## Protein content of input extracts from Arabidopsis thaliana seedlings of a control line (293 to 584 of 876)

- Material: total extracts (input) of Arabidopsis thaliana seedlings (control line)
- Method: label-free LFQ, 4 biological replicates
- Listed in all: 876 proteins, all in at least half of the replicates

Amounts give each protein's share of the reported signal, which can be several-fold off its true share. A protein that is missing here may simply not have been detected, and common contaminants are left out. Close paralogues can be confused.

| symbol | description | share (%) | seen in |
| --- | --- | --- | --- |
| CPEFG | Elongation factor G, chloroplastic | 0.047 | 4/4 |
| VHA-B1/VHA-B3 | V-type proton ATPase subunit B1 | 0.047 | 4/4 |
| PER71 | Peroxidase 71 | 0.047 | 4/4 |
| AHA2 | ATPase 2, plasma membrane-type | 0.046 | 4/4 |
| HDT2 | Histone deacetylase HDT2 | 0.046 | 4/4 |
| RPS15A/RPS15D | Small ribosomal subunit protein uS19u | 0.046 | 4/4 |
| CYTB5-E | Cytochrome b5 isoform E | 0.046 | 4/4 |
| At1g53240/At3g15020 | Malate dehydrogenase 1, mitochondrial | 0.046 | 4/4 |
| CYSC1 | Bifunctional L-3-cyanoalanine synthase/cysteine synthase C1, mitochondrial | 0.045 | 4/4 |
| CURT1A | Protein CURVATURE THYLAKOID 1A, chloroplastic | 0.045 | 4/4 |
| AT5G17170.1 | rubredoxin family protein | 0.045 | 4/4 |
| At2g18110 | Elongation factor 1-delta 2 | 0.045 | 3/4 |
| CRT1 | Calreticulin-1 | 0.044 | 4/4 |
| SAR1A/SAR1B | Small COPII coat GTPase SAR1A | 0.043 | 4/4 |
| GAMMACA2 | Gamma carbonic anhydrase 2, mitochondrial | 0.043 | 4/4 |
| TRX3 | Thioredoxin H3 | 0.043 | 4/4 |
| RPL1 | Large ribosomal subunit protein uL1c | 0.043 | 4/4 |
| CAT2 | Catalase-2 | 0.043 | 4/4 |
| PAB4 | Polyadenylate-binding protein 4 | 0.043 | 4/4 |
| GSTF8 | Glutathione S-transferase F8, chloroplastic | 0.043 | 4/4 |
| TMN9 | Transmembrane 9 superfamily member 9 | 0.043 | 4/4 |
| HCF244 | Protein HIGH CHLOROPHYLL FLUORESCENCE PHENOTYPE 244, chloroplastic | 0.042 | 4/4 |
| RHD3 | Protein ROOT HAIR DEFECTIVE 3 | 0.042 | 4/4 |
| GSTU20 | Glutathione S-transferase U20 | 0.042 | 4/4 |
| AT1G74730.1 | Protein of unknown function (DUF1118) | 0.042 | 4/4 |
| RPL5A/RPL5B | Large ribosomal subunit protein uL18z | 0.042 | 4/4 |
| RABH1B | Ras-related protein RABH1b | 0.041 | 4/4 |
| CPN60 | Chaperonin CPN60, mitochondrial | 0.041 | 4/4 |
| NSP4 | Thiohydroximate-O-sulfate sulfur/sulfate-lyase (nitrile-forming) NSP4 | 0.041 | 4/4 |
| RPS11A | Small ribosomal subunit protein uS17z | 0.041 | 4/4 |
| RPL13B/RPL13D | Large ribosomal subunit protein eL13z | 0.041 | 4/4 |
| CYP71A12 | Cytochrome P450 71A12 | 0.04 | 4/4 |
| RPS15AA/RPS15AD | Small ribosomal subunit protein uS8z/uS8w | 0.04 | 4/4 |
| PER45 | Peroxidase 45 | 0.04 | 4/4 |
| RPL24B/RPL24A | Large ribosomal subunit protein eL24y | 0.04 | 4/4 |
| VAMP721/VAMP722 | Vesicle-associated membrane protein 721 | 0.04 | 4/4 |
| CPN20 | 20 kDa chaperonin, chloroplastic | 0.039 | 4/4 |
| GDCST | Aminomethyltransferase, mitochondrial | 0.039 | 4/4 |
| GGAT1/GGAT2 | Glutamate--glyoxylate aminotransferase 1 | 0.038 | 4/4 |
| At4g28440 | Uncharacterized protein At4g28440 | 0.038 | 4/4 |
| XTH4 | Xyloglucan endotransglucosylase/hydrolase protein 4 | 0.038 | 4/4 |
| GAPB | Glyceraldehyde-3-phosphate dehydrogenase GAPB, chloroplastic | 0.038 | 4/4 |
| EARLI1/At4g12500/At4g12490 | Lipid transfer protein EARLI 1 | 0.038 | 4/4 |
| SMT2 | 24-methylenesterol C-methyltransferase 2 | 0.037 | 4/4 |
| METK3 | S-adenosylmethionine synthase 3 | 0.037 | 4/4 |
| RPL11B/RPL11A | Large ribosomal subunit protein uL5y/uL5x/uL5w | 0.037 | 4/4 |
| LACS4 | Long chain acyl-CoA synthetase 4 | 0.037 | 4/4 |
| At3g23450 | unknown protein | 0.037 | 3/4 |
| At3g52300 | ATP synthase subunit d, mitochondrial | 0.037 | 4/4 |
| At2g05830 | Methylthioribose-1-phosphate isomerase | 0.036 | 4/4 |
| RPP2B | Large ribosomal subunit protein P2y | 0.036 | 4/4 |
| NDK1 | Nucleoside diphosphate kinase 1 | 0.036 | 4/4 |
| GER3 | Germin-like protein subfamily 3 member 3 | 0.036 | 4/4 |
| AZI1 | pEARLI1-like lipid transfer protein 1 | 0.036 | 3/4 |
| At1g78830 | EP1-like glycoprotein 2 | 0.035 | 4/4 |
| UGT85A2 | UDP-glycosyltransferase 85A2 | 0.035 | 4/4 |
| CYP18-3 | Peptidyl-prolyl cis-trans isomerase CYP18-3 | 0.035 | 4/4 |
| AT5G08050.1 | Protein of unknown function (DUF1118) | 0.035 | 4/4 |
| At5g13450 | ATP synthase subunit O, mitochondrial | 0.035 | 4/4 |
| COX6B-1 | Cytochrome c oxidase subunit 6b-1 | 0.035 | 4/4 |
| TOC159 | Translocase of chloroplast 159, chloroplastic | 0.034 | 4/4 |
| At1g02150 | Pentatricopeptide repeat-containing protein At1g02150 | 0.034 | 4/4 |
| RPL32A/RPL32B | Large ribosomal subunit protein eL32z | 0.034 | 4/4 |
| HSP70-10 | Heat shock 70 kDa protein 10, mitochondrial | 0.034 | 4/4 |
| HTR4/At1g75600 | Histone H3.3 | 0.034 | 4/4 |
| RPL5 | Large ribosomal subunit protein uL5c | 0.033 | 4/4 |
| EIF4G | Eukaryotic translation initiation factor 4G | 0.033 | 4/4 |
| RPS25E/RPS25D/RPS25A | Small ribosomal subunit protein eS25w | 0.033 | 3/4 |
| At4g29480 | Mitochondrial ATP synthase subunit G protein | 0.033 | 4/4 |
| CHC1 | Clathrin heavy chain 1 | 0.032 | 4/4 |
| RPL35AD/RPL35AB/RPL35AC/… | Large ribosomal subunit protein eL33x | 0.032 | 4/4 |
| RPS7C | Small ribosomal subunit protein eS7x | 0.032 | 4/4 |
| At1g71500 | Rieske (2Fe-2S) domain-containing protein | 0.032 | 4/4 |
| RPL27AC/RPL27AB | Large ribosomal subunit protein uL15x | 0.032 | 3/4 |
| At5g52840 | Probable NADH dehydrogenase [ubiquinone] 1 alpha subcomplex subunit 5, mitochondrial | 0.032 | 4/4 |
| CCH | Copper transport protein CCH | 0.032 | 4/4 |
| At5g11560 | catalytics | 0.032 | 4/4 |
| RPL35A/RPL35C | Large ribosomal subunit protein uL29z | 0.032 | 4/4 |
| BETAB-AD | Beta-adaptin-like protein B | 0.032 | 4/4 |
| HXK1 | Hexokinase-1 | 0.032 | 4/4 |
| KCR1 | Very-long-chain 3-oxoacyl-CoA reductase 1 | 0.032 | 4/4 |
| At1g62780 | unknown protein | 0.031 | 4/4 |
| RGP1 | UDP-arabinopyranose mutase 1 | 0.031 | 4/4 |
| RPS19A | Small ribosomal subunit protein eS19z | 0.031 | 4/4 |
| At5g19370 | Rhodanese-like/PpiC domain-containing protein 12, chloroplastic | 0.031 | 4/4 |
| IMPA1 | Importin subunit alpha-1 | 0.031 | 4/4 |
| PATL2 | Patellin-2 | 0.031 | 4/4 |
| RAF1.2 | Rubisco accumulation factor 1.2, chloroplastic | 0.031 | 4/4 |
| PGDH1 | D-3-phosphoglycerate dehydrogenase 1, chloroplastic | 0.031 | 4/4 |
| RABD2C | Ras-related protein RABD2c | 0.031 | 4/4 |
| AAE3 | Oxalate--CoA ligase | 0.03 | 4/4 |
| SHM1/SHM2 | Serine hydroxymethyltransferase 1, mitochondrial | 0.03 | 4/4 |
| RPL27C | Large ribosomal subunit protein eL27x | 0.03 | 4/4 |
| At3g15980 | Coatomer subunit beta'-3 | 0.03 | 4/4 |
| At4g31490/At4g31480 | Coatomer subunit beta-2 | 0.03 | 4/4 |
| RPS17C/RPS17B/RPS17D/… | Small ribosomal subunit protein eS17x | 0.029 | 4/4 |
| RPS20A/RPS20B | Small ribosomal subunit protein uS10z/uS10x | 0.029 | 4/4 |
| NAI2 | TSA1-like protein | 0.029 | 4/4 |
| AT3G63160.1 | FUNCTIONS IN: molecular_function unknown | 0.029 | 3/4 |
| AT5G35430.1 | Tetratricopeptide repeat (TPR)-like superfamily protein | 0.029 | 4/4 |
| TOM20-2 | Mitochondrial import receptor subunit TOM20-2 | 0.029 | 4/4 |
| AT1G56110 | homolog of nucleolar protein NOP56 | 0.029 | 4/4 |
| CYP83B1 | Cytochrome P450 83B1 | 0.029 | 4/4 |
| TGG2 | Myrosinase 2 | 0.029 | 4/4 |
| At2g44790 | Uclacyanin-2 | 0.029 | 3/4 |
| At2g43620 | Endochitinase At2g43620 | 0.029 | 4/4 |
| STR9 | Rhodanese-like domain-containing protein 9, chloroplastic | 0.029 | 4/4 |
| RPS12C | Small ribosomal subunit protein eS12y | 0.029 | 4/4 |
| At1g56580 | Protein of unknown function, DUF538 | 0.029 | 4/4 |
| PETs | Polyprotein of EF-Ts, chloroplastic | 0.029 | 4/4 |
| QCR7-1 | Cytochrome b-c1 complex subunit 7-1, mitochondrial | 0.028 | 4/4 |
| TPT | Triose phosphate/phosphate translocator TPT, chloroplastic | 0.028 | 4/4 |
| COX2 | Cytochrome c oxidase subunit 2 | 0.028 | 4/4 |
| FDH1 | Formate dehydrogenase, chloroplastic/mitochondrial | 0.028 | 4/4 |
| RABG3F/RABG3C | Ras-related protein RABG3f | 0.028 | 4/4 |
| GSTF10 | Glutathione S-transferase F10 | 0.027 | 4/4 |
| BTR1 | Protein BTR1 | 0.027 | 4/4 |
| PIP2-1 | Aquaporin PIP2-1 | 0.027 | 4/4 |
| RPL34B | Large ribosomal subunit protein eL34y | 0.027 | 4/4 |
| AT3G11400 | eukaryotic translation initiation factor 3G1 | 0.027 | 4/4 |
| RPS26A/RPS26B | Small ribosomal subunit protein eS26y | 0.027 | 4/4 |
| SAM2 | S-adenosylmethionine synthase 2 | 0.027 | 4/4 |
| AT5G14030.4 | translocon-associated protein beta (TRAPB) family protein | 0.027 | 3/4 |
| RBG8 | Glycine-rich RNA-binding protein 8 | 0.027 | 4/4 |
| RPL26A | Large ribosomal subunit protein uL24z | 0.027 | 4/4 |
| ACO1 | Aconitate hydratase 1 | 0.027 | 4/4 |
| AT5G19820.1 | ARM repeat superfamily protein | 0.027 | 4/4 |
| RTNLB1 | Reticulon-like protein B1 | 0.026 | 4/4 |
| RPS14B | Small ribosomal subunit protein uS11y | 0.026 | 4/4 |
| RPS1 | Small ribosomal subunit protein bS1c | 0.026 | 4/4 |
| HSP90-5 | Heat shock protein 90-5, chloroplastic | 0.026 | 4/4 |
| TOM9-2 | Mitochondrial import receptor subunit TOM9-2 | 0.026 | 4/4 |
| PDH2 | Pyruvate dehydrogenase E1 component subunit beta-1, mitochondrial | 0.026 | 4/4 |
| HSP70-7 | Heat shock 70 kDa protein 7, chloroplastic | 0.026 | 4/4 |
| AT1G51400.1 | Photosystem II 5 kD protein | 0.026 | 4/4 |
| QCR6-1 | Cytochrome b-c1 complex subunit 6-1, mitochondrial | 0.026 | 4/4 |
| RPL10AB | Large ribosomal subunit protein uL1y | 0.026 | 4/4 |
| At3g62360 | Carbohydrate-binding-like fold | 0.026 | 4/4 |
| At2g34160 | Uncharacterized protein At2g34160 | 0.025 | 4/4 |
| ANN4 | Annexin D4 | 0.025 | 4/4 |
| UBP6 | Ubiquitin carboxyl-terminal hydrolase 6 | 0.025 | 4/4 |
| PRXIIE | Peroxiredoxin-2E, chloroplastic | 0.025 | 4/4 |
| LTP2 | Non-specific lipid-transfer protein 2 | 0.025 | 4/4 |
| THF1 | Protein THYLAKOID FORMATION 1, chloroplastic | 0.025 | 4/4 |
| At2g27730 | Uncharacterized protein At2g27730, mitochondrial | 0.025 | 3/4 |
| TIF3I1 | Eukaryotic translation initiation factor 3 subunit I | 0.025 | 4/4 |
| MTHFR1 | Methylenetetrahydrofolate reductase (NADH) 1 | 0.025 | 4/4 |
| PLDALPHA1 | Phospholipase D alpha 1 | 0.025 | 4/4 |
| ACT7 | Actin-7 | 0.025 | 4/4 |
| RBP45C | Polyadenylate-binding protein RBP45C | 0.025 | 4/4 |
| IPP2 | Isopentenyl-diphosphate Delta-isomerase II, chloroplastic | 0.024 | 4/4 |
| At4g02530 | Thylakoid lumenal 16.5 kDa protein, chloroplastic | 0.024 | 4/4 |
| CYTB5-D | Cytochrome B5 isoform D | 0.024 | 4/4 |
| SYT1 | Synaptotagmin-1 | 0.024 | 4/4 |
| At2g20360 | NADH dehydrogenase [ubiquinone] 1 alpha subcomplex subunit 9, mitochondrial | 0.024 | 4/4 |
| PAP8 | Probable plastid-lipid-associated protein 8, chloroplastic | 0.024 | 4/4 |
| EMB1467 | NADH dehydrogenase [ubiquinone] iron-sulfur protein 1, mitochondrial | 0.024 | 4/4 |
| GRP3S | Glycine-rich protein 3 short isoform | 0.024 | 4/4 |
| CBR1 | NADH--cytochrome b5 reductase 1 | 0.024 | 4/4 |
| LIL3.1 | Light-harvesting complex-like protein 3 isotype 1, chloroplastic | 0.024 | 4/4 |
| HDT3 | Histone deacetylase HDT3 | 0.024 | 4/4 |
| RAF1.1 | Rubisco accumulation factor 1.1, chloroplastic | 0.023 | 4/4 |
| CML12 | Calmodulin-like protein 12 | 0.023 | 4/4 |
| FSD1 | Superoxide dismutase [Fe] 1, chloroplastic | 0.023 | 4/4 |
| RPL13AA | Large ribosomal subunit protein uL13z | 0.023 | 4/4 |
| HEL | Hevein-like preproprotein | 0.023 | 4/4 |
| At1g76010 | Alba DNA/RNA-binding protein | 0.022 | 4/4 |
| ORP3B | Oxysterol-binding protein-related protein 3B | 0.022 | 4/4 |
| RPS23B/RPS23A | Small ribosomal subunit protein uS12y | 0.022 | 4/4 |
| PRF2 | Profilin-2 | 0.022 | 4/4 |
| VHA-d1/VHA-d2 | V-type proton ATPase subunit d1 | 0.022 | 4/4 |
| At2g21870 | Probable ATP synthase 24 kDa subunit, mitochondrial | 0.022 | 4/4 |
| RPL19A | Large ribosomal subunit protein eL19x | 0.022 | 4/4 |
| At1g22410 | Class-II DAHP synthetase family protein | 0.022 | 4/4 |
| DIT1 | Dicarboxylate transporter 1, chloroplastic | 0.022 | 4/4 |
| CML13 | Probable calcium-binding protein CML13 | 0.022 | 4/4 |
| RPL13 | Large ribosomal subunit protein uL13c | 0.022 | 4/4 |
| TIF3A1 | Eukaryotic translation initiation factor 3 subunit A | 0.022 | 4/4 |
| NRS/ER | Bifunctional dTDP-4-dehydrorhamnose 3,5-epimerase/dTDP-4-dehydrorhamnose reductase | 0.022 | 4/4 |
| At2g44640 | FUNCTIONS IN: molecular_function unknown | 0.021 | 4/4 |
| CDC48A/CDC48E/CDC48D | Cell division control protein 48 homolog A | 0.021 | 4/4 |
| VIPP1 | Membrane-associated protein VIPP1, chloroplastic | 0.021 | 4/4 |
| DVR | Divinyl chlorophyllide a 8-vinyl-reductase, chloroplastic | 0.021 | 4/4 |
| UXS4/UXS2 | UDP-glucuronic acid decarboxylase 4 | 0.021 | 4/4 |
| JAL41 | Jacalin-related lectin 41 | 0.021 | 4/4 |
| AGP31 | Non-classical arabinogalactan protein 31 | 0.021 | 4/4 |
| RPL9 | Large ribosomal subunit protein bL9c | 0.021 | 4/4 |
| CHLH | Magnesium-chelatase subunit ChlH, chloroplastic | 0.021 | 4/4 |
| RPL23AB/RPL23AA | Large ribosomal subunit protein uL23y | 0.021 | 4/4 |
| RER4 | Protein RETICULATA-RELATED 4, chloroplastic | 0.02 | 4/4 |
| PSBQ2 | Oxygen-evolving enhancer protein 3-2, chloroplastic | 0.02 | 4/4 |
| CYP83A1 | Cytochrome P450 83A1 | 0.02 | 4/4 |
| RBG2 | Glycine-rich RNA-binding protein 2, mitochondrial | 0.02 | 3/4 |
| NAP1;1 | Nucleosome assembly protein 1;1 | 0.02 | 4/4 |
| At5g36230 | ARM repeat superfamily protein | 0.02 | 4/4 |
| At5g26710 | Glutamate--tRNA ligase, cytoplasmic | 0.02 | 4/4 |
| YchF1 | Obg-like ATPase 1 | 0.02 | 3/4 |
| AT4G31340 | myosin heavy chain-related | 0.02 | 4/4 |
| ALDH3F1 | Aldehyde dehydrogenase family 3 member F1 | 0.02 | 4/4 |
| PAE7 | Pectin acetylesterase 7 | 0.02 | 4/4 |
| LEC | Lectin-like protein LEC | 0.02 | 4/4 |
| GRF10 | 14-3-3-like protein GF14 epsilon | 0.02 | 4/4 |
| RPL4A | Large ribosomal subunit protein uL4z | 0.019 | 3/4 |
| SEC24B | Protein transport protein SEC24 B | 0.019 | 4/4 |
| RABA1C/RABA1D/RABA1F/… | Ras-related protein RABA1c | 0.019 | 3/4 |
| At1g58270 | TRAF-like family protein | 0.019 | 4/4 |
| RH37 | DEAD-box ATP-dependent RNA helicase 37 | 0.019 | 4/4 |
| GLT1 | Glutamate synthase 1 [NADH], chloroplastic | 0.019 | 4/4 |
| CURT1B | Protein CURVATURE THYLAKOID 1B, chloroplastic | 0.019 | 2/4 |
| AT1G56050.1 | GTP-binding protein-related | 0.019 | 4/4 |
| RHM2 | Trifunctional UDP-glucose 4,6-dehydratase/UDP-4-keto-6-deoxy-D-glucose 3,5-epimerase/UDP-4-keto-L-rhamnose-reductase RHM2 | 0.019 | 4/4 |
| RPL11 | Large ribosomal subunit protein uL11c | 0.019 | 4/4 |
| rps18 | Small ribosomal subunit protein bS18c | 0.019 | 4/4 |
| GDI1 | Guanosine nucleotide diphosphate dissociation inhibitor 1 | 0.019 | 4/4 |
| At1g43190 | Polypyrimidine tract-binding protein homolog 3 | 0.019 | 4/4 |
| ERF1-2 | Eukaryotic peptide chain release factor subunit 1-2 | 0.019 | 4/4 |
| rps2 | Small ribosomal subunit protein uS2c | 0.019 | 3/4 |
| ADF3 | Actin-depolymerizing factor 3 | 0.019 | 4/4 |
| MLP28 | MLP-like protein 28 | 0.019 | 4/4 |
| At3g44330 | INVOLVED IN: protein processing | 0.019 | 4/4 |
| CHLI2 | Magnesium-chelatase subunit ChlI-2, chloroplastic | 0.019 | 4/4 |
| RPL22C | Large ribosomal subunit protein eL22y | 0.019 | 4/4 |
| CYC1-1 | Cytochrome c1 1, heme protein, mitochondrial | 0.019 | 4/4 |
| SDH6 | Succinate dehydrogenase subunit 6, mitochondrial | 0.018 | 4/4 |
| RABC1/RABC2A | Ras-related protein RABC1 | 0.018 | 4/4 |
| RAN3/RAN2/RAN1 | GTP-binding nuclear protein Ran-3 | 0.018 | 4/4 |
| OMT1 | Flavone 3'-O-methyltransferase 1 | 0.018 | 4/4 |
| XYL1 | Alpha-xylosidase 1 | 0.018 | 4/4 |
| At4g38550 | Arabidopsis phospholipase-like protein (PEARLI 4) family | 0.018 | 4/4 |
| At5g66470 | GTPase ERA-like, chloroplastic | 0.018 | 4/4 |
| RPL4 | Large ribosomal subunit protein uL4c | 0.018 | 4/4 |
| ADK1 | Adenosine kinase 1 | 0.018 | 4/4 |
| BCA1 | Beta carbonic anhydrase 1, chloroplastic | 0.018 | 4/4 |
| UGP2 | UTP--glucose-1-phosphate uridylyltransferase 2 | 0.018 | 4/4 |
| CYS1 | Cysteine proteinase inhibitor 1 | 0.018 | 4/4 |
| RABB1C/RABB1A | Ras-related protein RABB1c | 0.018 | 4/4 |
| MORF8 | Multiple organellar RNA editing factor 8, chloroplastic/mitochondrial | 0.018 | 4/4 |
| GRF6 | 14-3-3-like protein G-BOX factor 14 lambda | 0.018 | 4/4 |
| UBP1C | Oligouridylate-binding protein 1C | 0.018 | 4/4 |
| PMDH2 | Malate dehydrogenase 2, peroxisomal | 0.018 | 4/4 |
| GSTF7 | Glutathione S-transferase F7 | 0.018 | 4/4 |
| At5g47030 | ATP synthase subunit delta', mitochondrial | 0.018 | 4/4 |
| ACLA-3 | ATP-citrate synthase alpha chain protein 3 | 0.017 | 4/4 |
| RBP45A | Polyadenylate-binding protein RBP45A | 0.017 | 4/4 |
| DRG1/DRG2 | Developmentally-regulated G-protein 1 | 0.017 | 3/4 |
| FDH | 3-ketoacyl-CoA synthase 10 | 0.017 | 4/4 |
| ORP3C | Oxysterol-binding protein-related protein 3C | 0.017 | 4/4 |
| TIF3C1 | Eukaryotic translation initiation factor 3 subunit C | 0.017 | 4/4 |
| At2g34460 | Uncharacterized protein At2g34460, chloroplastic | 0.017 | 3/4 |
| PER57 | Peroxidase 57 | 0.017 | 4/4 |
| IGMT1 | Indole glucosinolate O-methyltransferase 1 | 0.017 | 4/4 |
| PYL1 | Abscisic acid receptor PYL1 | 0.017 | 3/4 |
| TIF3F1 | Eukaryotic translation initiation factor 3 subunit F | 0.016 | 4/4 |
| JAL20 | Jacalin-related lectin 20 | 0.016 | 4/4 |
| GRF3 | 14-3-3-like protein GF14 psi | 0.016 | 3/4 |
| At1g30630 | Coatomer subunit epsilon-1 | 0.016 | 4/4 |
| rpl14 | Large ribosomal subunit protein uL14c | 0.016 | 3/4 |
| SDH5 | Succinate dehydrogenase subunit 5, mitochondrial | 0.016 | 4/4 |
| RD21A | Cysteine proteinase RD21A | 0.016 | 4/4 |
| AT1G10590 | Nucleic acid-binding, OB-fold-like protein | 0.016 | 4/4 |
| RPS10C/RPS10A | Small ribosomal subunit protein eS10x | 0.016 | 4/4 |
| NOP5-2 | Probable nucleolar protein 5-2 | 0.016 | 3/4 |
| rpl2-A | Large ribosomal subunit protein uL2cz/uL2cy | 0.016 | 4/4 |
| ABCF1 | ABC transporter F family member 1 | 0.016 | 4/4 |
| ATS3A | Embryo-specific protein ATS3A | 0.016 | 3/4 |
| NIA2 | Nitrate reductase [NADH] 2 | 0.016 | 4/4 |
| At5g01750 | Protein LURP-one-related 15 | 0.016 | 4/4 |
| GAPC1 | Glyceraldehyde-3-phosphate dehydrogenase GAPC1, cytosolic | 0.016 | 3/4 |
| PATL1 | Patellin-1 | 0.016 | 4/4 |
| LARP1A | La-related protein 1A | 0.016 | 4/4 |
| PVA11 | Vesicle-associated protein 1-1 | 0.015 | 3/4 |
| At1g73110 | P-loop containing nucleoside triphosphate hydrolases superfamily protein | 0.015 | 3/4 |
| At2g38710 | Uncharacterized protein At2g38710 | 0.015 | 3/4 |
| MPH1 | Protein MAINTENANCE OF PSII UNDER HIGH LIGHT 1 | 0.015 | 3/4 |
| At2g20420 | Succinate--CoA ligase [ADP-forming] subunit beta, mitochondrial | 0.015 | 4/4 |
| At2g34970 | Trimeric LpxA-like enzyme | 0.015 | 4/4 |
| At4g30010 | unknown protein | 0.015 | 4/4 |
| TIM | Triosephosphate isomerase, chloroplastic | 0.015 | 3/4 |
| NAD7 | NADH dehydrogenase [ubiquinone] iron-sulfur protein 2 | 0.015 | 3/4 |
| At3g26450 | Polyketide cyclase/dehydrase and lipid transport superfamily protein | 0.015 | 4/4 |
| RPL6 | Large ribosomal subunit protein uL6c | 0.015 | 4/4 |
| STR2 | Thiosulfate/3-mercaptopyruvate sulfurtransferase 2 | 0.015 | 3/4 |
| AT4G22010.1 | SKU5 similar 4 | 0.015 | 3/4 |
| AT4G00860.1 | Protein of unknown function (DUF1138) | 0.015 | 3/4 |
| ATR1 | NADPH--cytochrome P450 reductase 1 | 0.015 | 3/4 |
| KAS1 | 3-oxoacyl-[acyl-carrier-protein] synthase I, chloroplastic | 0.015 | 4/4 |
| DGR2 | Protein DUF642 L-GALACTONO-1,4-LACTONE-RESPONSIVE GENE 2 | 0.015 | 3/4 |
| RPL23A | Large ribosomal subunit protein uL14x/uL14z/uL14y | 0.015 | 2/4 |
| RPS28A | Small ribosomal subunit protein eS28z/eS28y | 0.015 | 3/4 |
| AT1G02080 | transcription regulators | 0.014 | 4/4 |
| RPS2B/RPS2A/RPS2D | Small ribosomal subunit protein uS5y/uS5u/uS5v | 0.014 | 3/4 |
| TIF4A-3 | Eukaryotic initiation factor 4A-3 | 0.014 | 4/4 |